**Mitochondrial transcription factor A (E5KSX8) in Homo sapiens**

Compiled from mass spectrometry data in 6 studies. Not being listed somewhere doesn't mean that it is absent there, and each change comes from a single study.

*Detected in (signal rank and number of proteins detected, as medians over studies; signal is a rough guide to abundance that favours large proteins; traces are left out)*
craniopharyngioma  no. 530 of 5300 (1 study)
T2 cells  no. 840 of 4700 (1 study)
T24 cells  no. 1400 of 5700 (1 study)
blood platelets  no. 2100 of 4100 (1 study)
gingival fibroblasts (Homo sapiens with Human alphaherpesvirus 1)  no. 2400 of 5200 (1 study)

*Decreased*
human induced pluripotent stem cells undergoing hepatogenic differentiation | day 12 of hepatogenic differentiation vs day 0 undifferentiated | 1.8-fold (n=4)